Chondroadherin (CHAD), Macaca mulatta [A0A5F8A6P0]

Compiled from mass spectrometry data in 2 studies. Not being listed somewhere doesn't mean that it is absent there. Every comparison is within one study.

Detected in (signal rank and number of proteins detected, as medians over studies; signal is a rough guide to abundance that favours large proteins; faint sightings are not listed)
* seminal plasma [no. 650 of 1600 (1 study)]

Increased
* gestation day 110 vs day 85 — albumin-depleted amniotic fluid from pregnant rhesus macaques — 2.1× (n=7)
* gestation day 135 vs day 85 — albumin-depleted amniotic fluid from pregnant rhesus macaques — 2.7× (n=7)